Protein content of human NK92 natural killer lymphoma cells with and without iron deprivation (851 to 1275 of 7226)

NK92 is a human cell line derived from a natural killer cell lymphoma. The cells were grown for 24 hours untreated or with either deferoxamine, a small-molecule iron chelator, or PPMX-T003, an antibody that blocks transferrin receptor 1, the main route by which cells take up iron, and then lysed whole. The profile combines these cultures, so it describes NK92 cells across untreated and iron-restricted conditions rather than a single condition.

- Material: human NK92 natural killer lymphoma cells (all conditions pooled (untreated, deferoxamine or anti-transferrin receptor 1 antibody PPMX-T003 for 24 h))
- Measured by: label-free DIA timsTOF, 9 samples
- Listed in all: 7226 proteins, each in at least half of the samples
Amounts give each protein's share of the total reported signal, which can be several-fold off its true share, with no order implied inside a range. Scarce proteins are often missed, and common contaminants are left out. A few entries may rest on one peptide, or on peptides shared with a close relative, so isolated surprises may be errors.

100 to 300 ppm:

| gene name | protein id | name |
| --- | --- | --- |
| A0A0A1HAW1 | A0A0A1HAW1 | Ras-related protein Rab-2A |
| A0A1U9X8D1 | A0A1U9X8D1 | PPP1R18 |
| A0A1W2PRB8 | A0A1W2PRB8 | Cofactor required for Sp1 transcriptional activation subunit 6 |
| A8K6I5 | A8K6I5 | Signal transducer and activator of transcription |
| AARSD1 | Q9BTE6 | Alanyl-tRNA editing protein Aarsd1 |
| AATF | Q9NY61 | Protein AATF |
| ABCD3 | P28288 | ATP-binding cassette sub-family D member 3 |
| ACADVL | P49748 | Very long-chain specific acyl-CoA dehydrogenase, mitochondrial |
| ACSL4 | O60488 | Long-chain-fatty-acid--CoA ligase 4 |
| ACSL5 | A0A8C8L3F5 | Long-chain-fatty-acid--CoA ligase |
| ADSS2 | P30520 | Adenylosuccinate synthetase isozyme 2 |
| AGK | Q53H12 | Acylglycerol kinase, mitochondrial |
| AKR7A2 | O43488 | Aflatoxin B1 aldehyde reductase member 2 |
| ALG3 | Q92685 | Dol-P-Man:Man(5)GlcNAc(2)-PP-Dol alpha-1,3-mannosyltransferase |
| AMPD2 | Q01433 | AMP deaminase 2 |
| ANKRD17 | O75179 | Ankyrin repeat domain-containing protein 17 |
| ANKRD44 | Q8N8A2 | Serine/threonine-protein phosphatase 6 regulatory ankyrin repeat subunit B |
| AP1B1 | Q10567 | AP-1 complex subunit beta-1 |
| AP1G1 | O43747 | AP-1 complex subunit gamma-1 |
| AP2A1 | O95782 | AP-2 complex subunit alpha-1 |
| APMAP | Q9HDC9 | Adipocyte plasma membrane-associated protein |
| ARGLU1 | Q9NWB6 | Arginine and glutamate-rich protein 1 |
| ARPC3 | O15145 | Actin-related protein 2/3 complex subunit 3 |
| ATAD3A | Q9NVI7 | ATPase family AAA domain-containing protein 3A |
| ATAD3B | Q5T9A4 | ATPase family AAA domain-containing protein 3B |
| ATP2A2 | P16615 | Sarcoplasmic/endoplasmic reticulum calcium ATPase 2 |
| ATP2B1 | P20020 | Plasma membrane calcium-transporting ATPase 1 |
| ATP5IF1 | Q9UII2 | ATPase inhibitor, mitochondrial |
| ATP5ME | P56385 | ATP synthase F(0) complex subunit e, mitochondrial |
| ATP5MK | Q96IX5 | ATP synthase F(0) complex subunit k, mitochondrial |
| ATP5PD | O75947 | ATP synthase peripheral stalk subunit d, mitochondrial |
| ATXN10 | Q9UBB4 | Ataxin-10 |
| B2RCM3 | B2RCM3 | Calpain-2 catalytic subunit |
| B4DH52 | B4DH52 | cDNA FLJ55916, highly similar to General transcription factor II-I |
| B4DLN1 | B4DLN1 | cDNA FLJ60124, highly similar to Mitochondrial dicarboxylate carrier |
| B4DMF5 | B4DMF5 | Glutamate dehydrogenase |
| B4E261 | B4E261 | cDNA FLJ55646, highly similar to Adapter-relatedprotein complex 2 beta-1 subunit |
| B4E2S3 | B4E2S3 | cDNA FLJ56561 |
| BAG5 | Q9UL15 | BAG family molecular chaperone regulator 5 |
| BANF1 | O75531 | Barrier-to-autointegration factor |
| BCAP31 | P51572 | B-cell receptor-associated protein 31 |
| BCL2L13 | Q9BXK5 | Bcl-2-like protein 13 |
| BCLAF1 | Q9NYF8 | Bcl-2-associated transcription factor 1 |
| BOLA2B | A0A499FJE1 | BolA family member 2B |
| BPNT1 | A6NF51 | 3'(2'),5'-bisphosphate nucleotidase 1 |
| BRIX1 | Q8TDN6 | Ribosome biogenesis protein BRX1 homolog |
| BST2 | Q10589 | Bone marrow stromal antigen 2 |
| BYSL | Q13895 | Bystin |
| BZW1 | Q7L1Q6 | eIF5-mimic protein 2 |
| C4B | P0C0L5 | Complement C4-B |
| CALU | O43852 | Calumenin |
| CAPNS1 | P04632 | Calpain small subunit 1 |
| CAPRIN1 | Q14444 | Caprin-1 |
| CAPZA2 | P47755 | F-actin-capping protein subunit alpha-2 |
| CARHSP1 | Q9Y2V2 | Calcium-regulated heat-stable protein 1 |
| CCDC47 | Q96A33 | PAT complex subunit CCDC47 |
| CD44 | P16070 | CD44 antigen |
| CDK1 | P06493 | Cyclin-dependent kinase 1 |
| CELF2 | O95319 | CUGBP Elav-like family member 2 |
| CERS6 | Q6ZMG9 | Ceramide synthase 6 |
| CFL2 | Q9Y281 | Cofilin-2 |
| CHCHD3 | C9JRZ6 | Coiled-coil-helix-coiled-coil-helix domain containing 3 |
| CIAO1 | O76071 | Probable cytosolic iron-sulfur protein assembly protein CIAO1 |
| CIP2A | Q8TCG1 | Protein CIP2A |
| CLPTM1L | Q96KA5 | Lipid scramblase CLPTM1L |
| CLUH | K7EIG1 | Clustered mitochondria homolog |
| CNBP | P62633 | CCHC-type zinc finger nucleic acid binding protein |
| CNOT7 | Q9UIV1 | CCR4-NOT transcription complex subunit 7 |
| COMT | P21964 | Catechol O-methyltransferase |
| COPS3 | Q9UNS2 | COP9 signalosome complex subunit 3 |
| CSDE1 | O75534 | Cold shock domain-containing protein E1 |
| CWC22 | Q9HCG8 | Pre-mRNA-splicing factor CWC22 homolog |
| CWC27 | Q6UX04 | Spliceosome-associated protein CWC27 homolog |
| CYB5B | O43169 | Cytochrome b5 type B |
| DAP3 | P51398 | Small ribosomal subunit protein mS29 |
| DCTPP1 | Q9H773 | dCTP pyrophosphatase 1 |
| DDB1 | Q16531 | DNA damage-binding protein 1 |
| DDX1 | Q92499 | ATP-dependent RNA helicase DDX1 |
| DDX20 | Q9UHI6 | Probable ATP-dependent RNA helicase DDX20 |
| DDX47 | Q9H0S4 | Probable ATP-dependent RNA helicase DDX47 |
| DDX49 | Q9Y6V7 | Probable ATP-dependent RNA helicase DDX49 |
| DDX50 | Q9BQ39 | ATP-dependent RNA helicase DDX50 |
| DEK | P35659 | Protein DEK |
| DERL1 | Q9BUN8 | Derlin-1 |
| DHPS | P49366 | Deoxyhypusine synthase |
| DHX36 | Q9H2U1 | ATP-dependent DNA/RNA helicase DHX36 |
| DIMT1 | Q9UNQ2 | Dimethyladenosine transferase |
| DKFZp686I05169 | Q6MZP3 | Cohesin subunit SA |
| DKFZp686K03196 | Q6N095 | Ig-like domain-containing protein |
| DNAJC9 | Q8WXX5 | DnaJ homolog subfamily C member 9 |
| DPM1 | O60762 | Dolichol-phosphate mannosyltransferase subunit 1 |
| DPP4 | P27487 | Dipeptidyl peptidase 4 |
| DRG2 | P55039 | Developmentally-regulated GTP-binding protein 2 |
| DTD1 | Q8TEA8 | D-aminoacyl-tRNA deacylase 1 |
| DYNLL1/DYNLL2 | P63167 | Dynein light chain 1, cytoplasmic |
| E5RI56 | E5RI56 | S-phase kinase-associated protein 1 |
| ECH1 | Q13011 | Delta(3,5)-Delta(2,4)-dienoyl-CoA isomerase, mitochondrial |
| ECHDC1 | Q9NTX5 | Ethylmalonyl-CoA decarboxylase |
| EDC3 | Q96F86 | Enhancer of mRNA-decapping protein 3 |
| EDC4 | A0A8B0RAT7 | Enhancer of mRNA-decapping protein 4 |
| EDF1 | O60869 | Endothelial differentiation-related factor 1 |
| EHD4 | Q9H223 | EH domain-containing protein 4 |
| EIF2B1 | Q14232 | Translation initiation factor eIF2B subunit alpha |
| EIF2S2 | P20042 | Eukaryotic translation initiation factor 2 subunit 2 |
| EIF3D | O15371 | Eukaryotic translation initiation factor 3 subunit D |
| EIF3E | P60228 | Eukaryotic translation initiation factor 3 subunit E |
| EIF4B | P23588 | Eukaryotic translation initiation factor 4B |
| EIF4E | P06730 | Eukaryotic translation initiation factor 4E |
| ELAC2 | Q9BQ52 | Zinc phosphodiesterase ELAC protein 2 |
| ELAVL1 | Q15717 | ELAV-like protein 1 |
| ELOB | Q15370 | Elongin-B |
| EMC1 | Q8N766 | ER membrane protein complex subunit 1 |
| EPRS1 | P07814 | Bifunctional glutamate/proline--tRNA ligase |
| ERP44 | Q9BS26 | Endoplasmic reticulum resident protein 44 |
| ESYT2 | H7BXI1 | Extended synaptotagmin 2 |
| ETF1 | P62495 | Eukaryotic peptide chain release factor subunit 1 |
| EVL | Q9UI08 | Ena/VASP-like protein |
| EXOC2 | Q96KP1 | Exocyst complex component 2 |
| FAF1 | Q9UNN5 | FAS-associated factor 1 |
| FANCI | Q9NVI1 | Fanconi anemia group I protein |
| FASTKD2 | Q9NYY8 | FAST kinase domain-containing protein 2, mitochondrial |
| FLII | Q13045 | Protein flightless-1 homolog |
| FOXRED1 | Q96CU9 | FAD-dependent oxidoreductase domain-containing protein 1 |
| FTO | Q9C0B1 | Alpha-ketoglutarate-dependent dioxygenase FTO |
| FUBP1 | A0A994J3Q8 | Far upstream element binding protein 1 |
| GAPDH | P04406 | Glyceraldehyde-3-phosphate dehydrogenase |
| GAPVD1 | Q14C86 | GTPase-activating protein and VPS9 domain-containing protein 1 |
| GCLM | P48507 | Glutamate--cysteine ligase regulatory subunit |
| GEMIN5 | Q8TEQ6 | Gem-associated protein 5 |
| GFM1 | E5KND7 | Elongation factor G, mitochondrial |
| GGH | Q92820 | Gamma-glutamyl hydrolase |
| GIMAP1-GIMAP5 | A0A087WTJ2 | GIMAP1-GIMAP5 readthrough |
| GLRX | P35754 | Glutaredoxin-1 |
| GLS | O94925 | Glutaminase kidney isoform, mitochondrial |
| GNA13 | Q14344 | Guanine nucleotide-binding protein subunit alpha-13 |
| GNAI2 | P04899 | Guanine nucleotide-binding protein G(i) subunit alpha-2 |
| GNL3 | Q9BVP2 | Guanine nucleotide-binding protein-like 3 |
| GOT2 | P00505 | Aspartate aminotransferase, mitochondrial |
| GPKOW | Q92917 | G-patch domain and KOW motifs-containing protein |
| GPS1 | Q13098 | COP9 signalosome complex subunit 1 |
| GRHPR | Q9UBQ7 | Glyoxylate reductase/hydroxypyruvate reductase |
| GTF2F2 | P13984 | General transcription factor IIF subunit 2 |
| GTPBP1 | O00178 | GTP-binding protein 1 |
| GZMM | P51124 | Granzyme M |
| HDAC1 | Q13547 | Histone deacetylase 1 |
| HEATR1 | B2RWN5 | HEAT repeat-containing protein 1 |
| HELZ | B7ZLW2 | HELZ protein |
| HLA-C | P10321 | HLA class I histocompatibility antigen, C alpha chain |
| HMGN2 | P05204 | Non-histone chromosomal protein HMG-17 |
| HP1BP3 | Q5SSJ5 | Heterochromatin protein 1-binding protein 3 |
| HPRT1 | P00492 | Hypoxanthine-guanine phosphoribosyltransferase |
| HSD17B4 | P51659 | Peroxisomal multifunctional enzyme type 2 |
| HSP90AA4P | Q58FG1 | Putative heat shock protein HSP 90-alpha A4 |
| HSP90AB3P | Q58FF7 | Putative heat shock protein HSP 90-beta-3 |
| HSPA6 | P17066 | Heat shock 70 kDa protein 6 |
| HSPBP1 | Q9NZL4 | Hsp70-binding protein 1 |
| IARS1 | P41252 | Isoleucine--tRNA ligase, cytoplasmic |
| IDE | P14735 | Insulin-degrading enzyme |
| IDH1 | O75874 | Isocitrate dehydrogenase [NADP] cytoplasmic |
| ILKAP | Q9H0C8 | Integrin-linked kinase-associated serine/threonine phosphatase 2C |
| IMPA1 | P29218 | Inositol monophosphatase 1 |
| INPP1 | P49441 | Inositol polyphosphate 1-phosphatase |
| INPP5D | Q92835 | Phosphatidylinositol 3,4,5-trisphosphate 5-phosphatase 1 |
| INTS14 | Q96SY0 | Integrator complex subunit 14 |
| IPO9 | Q96P70 | Importin-9 |
| ISG20 | Q96AZ6 | Interferon-stimulated gene 20 kDa protein |
| ITGB2 | P05107 | Integrin beta-2 |
| KDM3B | Q7LBC6 | Lysine-specific demethylase 3B |
| KIF22 | Q14807 | Kinesin-like protein KIF22 |
| LACTB2 | Q53H82 | Endoribonuclease LACTB2 |
| LARP1 | Q6PKG0 | La-related protein 1 |
| LARS1 | Q9P2J5 | Leucine--tRNA ligase, cytoplasmic |
| LIG1 | P18858 | DNA ligase 1 |
| LMAN1 | P49257 | Protein ERGIC-53 |
| LNPEP | Q9UIQ6 | Leucyl-cystinyl aminopeptidase |
| LRPPRC | P42704 | Leucine-rich PPR motif-containing protein, mitochondrial |
| LRRC58 | Q96CX6 | Leucine-rich repeat-containing protein 58 |
| LSM12 | Q3MHD2 | Protein LSM12 |
| LSM8 | O95777 | U6 snRNA-associated Sm-like protein LSm8 |
| LYN | P07948 | Tyrosine-protein kinase Lyn |
| MACF1 | A0A590UJG2 | Microtubule actin crosslinking factor 1 |
| MACROH2A1 | O75367 | Core histone macro-H2A.1 |
| MAGT1 | Q9H0U3 | Dolichyl-diphosphooligosaccharide--protein glycosyltransferase subunit MAGT1 |
| MAP1S | Q66K74 | Microtubule-associated protein 1S |
| MAP2K1 | Q02750 | Dual specificity mitogen-activated protein kinase kinase 1 |
| MAPK1 | P28482 | Mitogen-activated protein kinase 1 |
| MESD | Q14696 | LRP chaperone MESD |
| MFSD10 | Q14728 | Major facilitator superfamily domain-containing protein 10 |
| MKI67 | P46013 | Proliferation marker protein Ki-67 |
| MMS19 | Q96T76 | MMS19 nucleotide excision repair protein homolog |
| MPC2 | O95563 | Mitochondrial pyruvate carrier 2 |
| MRPL1 | Q9BYD6 | Large ribosomal subunit protein uL1m |
| MRPL49 | Q13405 | Large ribosomal subunit protein mL49 |
| MRTO4 | Q9UKD2 | mRNA turnover protein 4 homolog |
| MSH6 | P52701 | DNA mismatch repair protein Msh6 |
| MTA2 | O94776 | Metastasis-associated protein MTA2 |
| MTAP | Q13126 | S-methyl-5'-thioadenosine phosphorylase |
| MTREX | P42285 | Exosome RNA helicase MTR4 |
| MYDGF | Q969H8 | Myeloid-derived growth factor |
| MYG1 | A0AAG2UV92 | MYG1 exonuclease |
| NAA15 | Q9BXJ9 | N-alpha-acetyltransferase 15, NatA auxiliary subunit |
| NAA50 | Q9GZZ1 | N-alpha-acetyltransferase 50 |
| NAMPT | P43490 | Nicotinamide phosphoribosyltransferase |
| NANS | Q9NR45 | N-acetylneuraminate-9-phosphate synthase |
| NARS1 | O43776 | Asparagine--tRNA ligase, cytoplasmic |
| NCAPH | Q15003 | Condensin complex subunit 2 |
| NDUFA4 | O00483 | Cytochrome c oxidase subunit NDUFA4 |
| NDUFA5 | Q16718 | NADH dehydrogenase [ubiquinone] 1 alpha subcomplex subunit 5 |
| NELFB | Q8WX92 | Negative elongation factor B |
| NFKB1 | P19838 | Nuclear factor NF-kappa-B p105 subunit |
| NHERF1 | O14745 | Na(+)/H(+) exchange regulatory cofactor NHE-RF1 |
| NLN | Q9BYT8 | Neurolysin, mitochondrial |
| NOLC1 | A0A0A0MRM9 | Nucleolar and coiled-body phosphoprotein 1 |
| NOMO2 | Q5JPE7 | BOS complex subunit NOMO2 |
| NOP56 | O00567 | Nucleolar protein 56 |
| NOP58 | Q9Y2X3 | Nucleolar protein 58 |
| NPLOC4 | A0A994J7H4 | NPL4 homolog, ubiquitin recognition factor |
| NRBP1 | Q9UHY1 | Nuclear receptor-binding protein |
| NSA2 | O95478 | Ribosome biogenesis protein NSA2 homolog |
| NT5C2 | P49902 | Cytosolic purine 5'-nucleotidase |
| NTMT1 | Q9BV86 | N-terminal Xaa-Pro-Lys N-methyltransferase 1 |
| NUBP2 | Q9Y5Y2 | Cytosolic Fe-S cluster assembly factor NUBP2 |
| NUCB2 | P80303 | Nucleobindin-2 |
| NUP210 | Q8TEM1 | Nuclear pore membrane glycoprotein 210 |
| NUP85 | Q9BW27 | Nuclear pore complex protein Nup85 |
| NUP93 | Q8N1F7 | Nuclear pore complex protein Nup93 |
| NUP98 | P52948 | Nuclear pore complex protein Nup98-Nup96 |
| OCC1 | Q8TAD7 | Overexpressed in colon carcinoma 1 protein |
| OCIAD2 | Q56VL3 | OCIA domain-containing protein 2 |
| OLA1 | Q9NTK5 | Obg-like ATPase 1 |
| ORC4 | O43929 | Origin recognition complex subunit 4 |
| OXA1L | Q15070 | Mitochondrial inner membrane protein OXA1L |
| PACSIN2 | Q9UNF0 | Protein kinase C and casein kinase substrate in neurons protein 2 |
| PARP14 | Q460N5 | Protein mono-ADP-ribosyltransferase PARP14 |
| PDCD5 | O14737 | Programmed cell death protein 5 |
| PDCL3 | Q9H2J4 | Phosducin-like protein 3 |
| PDHA1 | P08559 | Pyruvate dehydrogenase E1 component subunit alpha, somatic form, mitochondrial |
| PDS5A | Q29RF7 | Sister chromatid cohesion protein PDS5 homolog A |
| PDXK | O00764 | Pyridoxal kinase |
| PEBP1 | P30086 | Phosphatidylethanolamine-binding protein 1 |
| PGLS | O95336 | 6-phosphogluconolactonase |
| PHAX | Q9H814 | Phosphorylated adapter RNA export protein |
| PHF5A | Q7RTV0 | PHD finger-like domain-containing protein 5A |
| PIGU | Q9H490 | GPI-anchor transamidase component PIGU |
| PIK3R1 | P27986 | Phosphatidylinositol 3-kinase regulatory subunit alpha |
| PITHD1 | Q9GZP4 | PITH domain-containing protein 1 |
| PLAA | Q9Y263 | Phospholipase A-2-activating protein |
| PLS1 | Q14651 | Plastin-1 |
| PMPCB | O75439 | Mitochondrial-processing peptidase subunit beta |
| PNN | Q9H307 | Pinin |
| PNO1 | Q9NRX1 | RNA-binding protein PNO1 |
| POLR1A | O95602 | DNA-directed RNA polymerase I subunit RPA1 |
| POLR2B | P30876 | DNA-directed RNA polymerase II subunit RPB2 |
| PPAN | Q9NQ55 | Suppressor of SWI4 1 homolog |
| PPIF | P30405 | Peptidyl-prolyl cis-trans isomerase F, mitochondrial |
| PPM1G | O15355 | Protein phosphatase 1G |
| PPP2R2A | P63151 | Serine/threonine-protein phosphatase 2A 55 kDa regulatory subunit B alpha isoform |
| PPP5C | P53041 | Serine/threonine-protein phosphatase 5 |
| PPP6R1 | Q9UPN7 | Serine/threonine-protein phosphatase 6 regulatory subunit 1 |
| PRDX1 | Q06830 | Peroxiredoxin-1 |
| PRPF19 | Q9UMS4 | Pre-mRNA-processing factor 19 |
| PRPS1 | P60891 | Ribose-phosphate pyrophosphokinase 1 |
| PRPS2 | P11908 | Ribose-phosphate pyrophosphokinase 2 |
| PRRC2A | P48634 | Protein PRRC2A |
| PSMA7 | O14818 | Proteasome subunit alpha type-7 |
| PSMB4 | P28070 | Proteasome subunit beta type-4 |
| PSMB5 | P28074 | Proteasome subunit beta type-5 |
| PSMC1 | P62191 | 26S proteasome regulatory subunit 4 |
| PSMD1 | Q99460 | 26S proteasome non-ATPase regulatory subunit 1 |
| PSMD9 | O00233 | 26S proteasome non-ATPase regulatory subunit 9 |
| PUF60 | E9PQ56 | Poly(U)-binding-splicing factor PUF60 |
| PUS1 | Q9Y606 | Pseudouridylate synthase 1 homolog |
| PYGB | P11216 | Glycogen phosphorylase, brain form |
| PYM1 | Q9BRP8 | Partner of Y14 and mago |
| Q96BA2 | Q96BA2 | non-specific serine/threonine protein kinase |
| QARS1 | P47897 | Glutamine--tRNA ligase |
| RAB14 | P61106 | Ras-related protein Rab-14 |
| RAB27A | P51159 | Ras-related protein Rab-27A |
| RAB5C | P51148 | Ras-related protein Rab-5C |
| RABL6 | Q3YEC7 | Rab-like protein 6 |
| RANGAP1 | P46060 | Ran GTPase-activating protein 1 |
| RAP1B | F5GZG1 | RAP1B, member of RAS oncogene family |
| REEP5 | Q00765 | Receptor expression-enhancing protein 5 |
| RETREG3 | Q86VR2 | Reticulophagy regulator 3 |
| RFC2 | P35250 | Replication factor C subunit 2 |
| RIC8A | Q9NPQ8 | Chaperone Ric-8A |
| RPE | Q96AT9 | Ribulose-phosphate 3-epimerase |
| RPF2 | Q9H7B2 | Ribosome production factor 2 homolog |
| RPL36A | P83881 | Large ribosomal subunit protein eL42 |
| RPP40 | O75818 | Ribonuclease P protein subunit p40 |
| RPRD1B | Q9NQG5 | Regulation of nuclear pre-mRNA domain-containing protein 1B |
| RPS27L | Q71UM5 | Ribosomal protein eS27-like |
| RPS6KA1 | Q15418 | Ribosomal protein S6 kinase alpha-1 |
| RRS1 | Q15050 | Ribosome biogenesis regulatory protein homolog |
| RTCB | Q9Y3I0 | RNA-splicing ligase RtcB homolog |
| RTF2 | Q9BY42 | Replication termination factor 2 |
| RTRAF | Q9Y224 | RNA transcription, translation and transport factor protein |
| SACM1L | Q9NTJ5 | Phosphatidylinositol-3-phosphatase SAC1 |
| SAFB2 | Q14151 | Scaffold attachment factor B2 |
| SAMD9 | Q5K651 | Sterile alpha motif domain-containing protein 9 |
| SAMM50 | Q9Y512 | Sorting and assembly machinery component 50 homolog |
| SARNP | P82979 | SAP domain-containing ribonucleoprotein |
| SART3 | A0A499FI31 | Spliceosome associated factor 3, U4/U6 recycling protein |
| SCFD1 | Q8WVM8 | Sec1 family domain-containing protein 1 |
| SCYL2 | Q6P3W7 | SCY1-like protein 2 |
| SEC61G | P60059 | Protein transport protein Sec61 subunit gamma |
| SEH1L | Q96EE3 | Nucleoporin SEH1 |
| SEMA4D | Q92854 | Semaphorin-4D |
| SEPTIN6 | Q14141 | Septin-6 |
| SEPTIN7 | A0A024RA87 | Septin |
| SERF2 | P84101 | Small EDRK-rich factor 2 |
| SF1 | H7C561 | Splicing factor 1 |
| SF3A1 | Q15459 | Splicing factor 3A subunit 1 |
| SF3A2 | Q15428 | Splicing factor 3A subunit 2 |
| SF3A3 | Q12874 | Splicing factor 3A subunit 3 |
| SF3B2 | Q13435 | Splicing factor 3B subunit 2 |
| SF3B4 | Q15427 | Splicing factor 3B subunit 4 |
| SH3BGRL | O75368 | Adapter SH3BGRL |
| SH3BGRL3 | Q9H299 | SH3 domain-binding glutamic acid-rich-like protein 3 |
| SH3BP1 | Q9Y3L3 | SH3 domain-binding protein 1 |
| SH3GLB1 | Q9Y371 | Endophilin-B1 |
| SKA3 | Q8IX90 | Spindle and kinetochore-associated protein 3 |
| SKIC8 | Q9GZS3 | Superkiller complex protein 8 |
| SLC1A4 | P43007 | Neutral amino acid transporter A |
| SLC25A13 | Q9UJS0 | Electrogenic aspartate/glutamate antiporter SLC25A13, mitochondrial |
| SLC38A5 | Q8WUX1 | Sodium-coupled neutral amino acid transporter 5 |
| SMARCA5 | O60264 | SWI/SNF-related matrix-associated actin-dependent regulator of chromatin subfamily A member 5 |
| SMC1A | Q14683 | Structural maintenance of chromosomes protein 1A |
| SMN1 | Q16637 | Survival motor neuron protein |
| SMU1 | Q2TAY7 | WD40 repeat-containing protein SMU1 |
| SNRNP70 | P08621 | U1 small nuclear ribonucleoprotein 70 kDa |
| SNRPA1 | P09661 | U2 small nuclear ribonucleoprotein A' |
| SNX18 | Q96RF0 | Sorting nexin-18 |
| SPATA13 | Q96N96 | Spermatogenesis-associated protein 13 |
| SPTLC2 | O15270 | Serine palmitoyltransferase 2 |
| SRP54 | P61011 | Signal recognition particle subunit SRP54 |
| SRPK1 | Q96SB4 | SRSF protein kinase 1 |
| SRRM2 | Q9UQ35 | Serine/arginine repetitive matrix protein 2 |
| SRSF2 | Q01130 | Serine/arginine-rich splicing factor 2 |
| SRSF9 | Q13242 | Serine/arginine-rich splicing factor 9 |
| SSBP1 | Q04837 | Single-stranded DNA-binding protein, mitochondrial |
| SSR1 | P43307 | Translocon-associated protein subunit alpha |
| STK10 | O94804 | Serine/threonine-protein kinase 10 |
| STK26 | Q9P289 | Serine/threonine-protein kinase 26 |
| STK4 | Q13043 | Serine/threonine-protein kinase 4 |
| STRAP | Q9Y3F4 | Serine-threonine kinase receptor-associated protein |
| STT3A | P46977 | Dolichyl-diphosphooligosaccharide--protein glycosyltransferase subunit STT3A |
| STX3 | Q13277 | Syntaxin-3 |
| SUCLG1 | P53597 | Succinate--CoA ligase [ADP/GDP-forming] subunit alpha, mitochondrial |
| SUCLG2 | Q96I99 | Succinate--CoA ligase [GDP-forming] subunit beta, mitochondrial |
| SUMO2 | P61956 | Small ubiquitin-related modifier 2 |
| SUPT16H | Q9Y5B9 | FACT complex subunit SPT16 |
| SYAP1 | Q96A49 | Synapse-associated protein 1 |
| SYMPK | Q92797 | Symplekin |
| TALDO1 | P37837 | Transaldolase |
| TARS3 | A2RTX5 | Threonine--tRNA ligase 2, cytoplasmic |
| TBC1D1 | Q86TI0 | TBC1 domain family member 1 |
| TBL3 | Q12788 | Transducin beta-like protein 3 |
| TELO2 | Q9Y4R8 | Telomere length regulation protein TEL2 homolog |
| TES | Q9UGI8 | Testin |
| TEX10 | Q9NXF1 | Testis-expressed protein 10 |
| TFAM | Q00059 | Transcription factor A, mitochondrial |
| TFCP2 | Q12800 | Alpha-globin transcription factor CP2 |
| THOC2 | Q8NI27 | THO complex subunit 2 |
| THOC6 | Q86W42 | THO complex subunit 6 |
| TIMM23/TIMM23B | O14925 | Mitochondrial import inner membrane translocase subunit Tim23 |
| TM9SF2 | Q99805 | Transmembrane 9 superfamily member 2 |
| TMED10 | P49755 | Transmembrane emp24 domain-containing protein 10 |
| TMEM126A | Q9H061 | Transmembrane protein 126A |
| TMEM126B | Q8IUX1 | Complex I assembly factor TMEM126B, mitochondrial |
| TMEM167A | Q8TBQ9 | Protein kish-A |
| TMEM97 | Q5BJF2 | Sigma intracellular receptor 2 |
| TMOD3 | Q9NYL9 | Tropomodulin-3 |
| TMPO | P42166 | Lamina-associated polypeptide 2, isoform alpha |
| TMX2 | Q9Y320 | Thioredoxin-related transmembrane protein 2 |
| TMX4 | Q9H1E5 | Thioredoxin-related transmembrane protein 4 |
| TNFAIP8 | O95379 | Tumor necrosis factor alpha-induced protein 8 |
| TNPO1 | Q92973 | Transportin-1 |
| TOMM22 | Q9NS69 | Mitochondrial import receptor subunit TOM22 homolog |
| TOMM70 | O94826 | Mitochondrial import receptor subunit TOM70 |
| TOR1AIP1 | Q5JTV8 | Torsin-1A-interacting protein 1 |
| TOR1AIP2 | Q9H496 | Torsin-1A-interacting protein 2, isoform IFRG15 |
| TPD52L2 | O43399 | Tumor protein D54 |
| TPX2 | Q9ULW0 | Targeting protein for Xklp2 |
| TRA2B | P62995 | Transformer-2 protein homolog beta |
| TRMT6 | Q9UJA5 | tRNA (adenine(58)-N(1))-methyltransferase non-catalytic subunit TRM6 |
| TSN | Q15631 | Translin |
| TTC4 | O95801 | Tetratricopeptide repeat protein 4 |
| TUBB2B | Q9BVA1 | Tubulin beta-2B chain |
| TWF2 | Q6IBS0 | Twinfilin-2 |
| TXLNA | P40222 | Alpha-taxilin |
| TXNRD1 | Q16881 | Thioredoxin reductase 1, cytoplasmic |
| UBAP2 | Q5T6F2 | Ubiquitin-associated protein 2 |
| UBE2M | P61081 | NEDD8-conjugating enzyme Ubc12 |
| UBE2O | Q9C0C9 | (E3-independent) E2 ubiquitin-conjugating enzyme |
| UBE4A | Q14139 | Ubiquitin conjugation factor E4 A |
| UBR4 | Q5T4S7 | E3 ubiquitin-protein ligase UBR4 |
| UBTF | P17480 | Nucleolar transcription factor 1 |
| UCHL3 | P15374 | Ubiquitin carboxyl-terminal hydrolase isozyme L3 |
| UFC1 | Q9Y3C8 | Ubiquitin-fold modifier-conjugating enzyme 1 |
| UFL1 | O94874 | E3 UFM1-protein ligase 1 |
| UFM1 | P61960 | Ubiquitin-fold modifier 1 |
| UQCC1 | Q9NVA1 | Ubiquinol-cytochrome c reductase complex assembly factor 1 |
| UQCRC1 | P31930 | Cytochrome b-c1 complex subunit 1, mitochondrial |
| UQCRC2 | P22695 | Cytochrome b-c1 complex subunit 2, mitochondrial |
| UQCRFS1 | P47985 | Cytochrome b-c1 complex subunit Rieske, mitochondrial |
| USO1 | O60763 | General vesicular transport factor p115 |
| USP14 | P54578 | Ubiquitin carboxyl-terminal hydrolase 14 |
| USP5 | P45974 | Ubiquitin carboxyl-terminal hydrolase 5 |
| USP7 | Q93009 | Ubiquitin carboxyl-terminal hydrolase 7 |
| UTP14A | Q9BVJ6 | U3 small nucleolar RNA-associated protein 14 homolog A |
| UTP3 | Q9NQZ2 | Something about silencing protein 10 |
| VAPA | Q9P0L0 | Vesicle-associated membrane protein-associated protein A |
| VASP | P50552 | Vasodilator-stimulated phosphoprotein |
| VDAC3 | Q9Y277 | Non-selective voltage-gated ion channel VDAC3 |
| VPS26A | O75436 | Vacuolar protein sorting-associated protein 26A |
| VPS51 | Q9UID3 | Vacuolar protein sorting-associated protein 51 homolog |
| XPO5 | Q9HAV4 | Exportin-5 |
| YTHDF2 | Q9Y5A9 | YTH domain-containing family protein 2 |
| ZC3H15 | Q8WU90 | Zinc finger CCCH domain-containing protein 15 |
| ZC3H4 | Q9UPT8 | Zinc finger CCCH domain-containing protein 4 |
| ZC3HAV1 | Q7Z2W4 | Zinc finger CCCH-type antiviral protein 1 |
| ZNF207 | O43670 | BUB3-interacting and GLEBS motif-containing protein ZNF207 |
| ZWILCH | Q9H900 | Protein zwilch homolog |
| ZYX | Q15942 | Zyxin |